# Rattus norvegicus Fsd1l Fibronectin type III and SPRY domain containing 1-like

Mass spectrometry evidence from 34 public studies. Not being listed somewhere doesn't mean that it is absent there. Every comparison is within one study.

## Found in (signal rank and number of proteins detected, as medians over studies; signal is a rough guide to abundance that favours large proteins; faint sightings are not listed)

* INS-1 cells | no. 540 of 5000 (1 study)
* INS-1E cells | no. 1000 of 6300 (2 studies, 880 to 1200)
* cortical neurons | no. 1000 of 3300 (2 studies, 900 to 1200)
* neurointermediate lobe of pituitary | no. 1700 of 7400 (2 studies, 970 to 2500)
* trigeminal ganglion | no. 1600 of 4800 (1 study)
* frontal cortex | no. 1900 of 5800 (2 studies, 1500 to 2200)
* medial prefrontal cortex | no. 1700 of 4500 (1 study)
* nucleus accumbens | no. 2000 of 5900 (2 studies, 1500 to 2600)
* hippocampus | no. 2100 of 5200 (6 studies, 1400 to 3100)
* brain | no. 2400 of 6100 (2 studies, 2300 to 2400)
* medial amygdala | no. 2000 of 4500 (1 study)
* spermatocytes | no. 2200 of 4300 (1 study)
* heart | no. 2700 of 6500 (2 studies, 2700 to 2800)
* spermatids | no. 2200 of 4200 (1 study)
* cultured neuronal cells | no. 2900 of 6300 (1 study)
* spinal cord | no. 3300 of 6700 (2 studies, 2400 to 4200)
* testis | no. 3200 of 5600 (1 study)
* left ventricle | no. 3200 of 5400 (1 study)
* heart left ventricle | no. 2700 of 3900 (1 study)
* cerebellar white matter | no. 3100 of 4900 (1 study)
* left atrium | no. 3400 of 5600 (1 study)
* cardiomyocytes | no. 3400 of 5500 (1 study)
* right ventricle | no. 3400 of 5300 (1 study)
* right atrium | no. 3600 of 5700 (1 study)
* NR8383 cells | no. 3900 of 6000 (1 study)

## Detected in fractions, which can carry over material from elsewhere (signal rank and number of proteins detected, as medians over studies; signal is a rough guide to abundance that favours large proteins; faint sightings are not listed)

* INS-1E cells, cytoplasm | no. 250 of 6800 (1 study)
* frontal cortex, synaptosomes | no. 1700 of 6700 (1 study)

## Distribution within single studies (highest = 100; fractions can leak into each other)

* fractions of INS-1E cells: cytoplasm 100, whole 20, nucleus 1, membranes 1

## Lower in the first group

* neonatal rat ventricular myocytes in culture | Tbx18 transduction vs GFP transduction | 1.7-fold (n=5)

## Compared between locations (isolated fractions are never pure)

* Rattus norvegicus INS-1E cells | cytoplasm vs total lysate | 3.8-fold higher (n=3)
* Rattus norvegicus INS-1E cells | membrane fraction vs total lysate | 25-fold lower (n=3)
* Rattus norvegicus INS-1E cells | nucleus vs total lysate | 14-fold lower (n=3)

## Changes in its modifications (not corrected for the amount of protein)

* T497 phosphorylation (A0A0G2JZ60): differentiated rat L6 myotubes | thapsigargin vs untreated | quantified only in thapsigargin (n=4)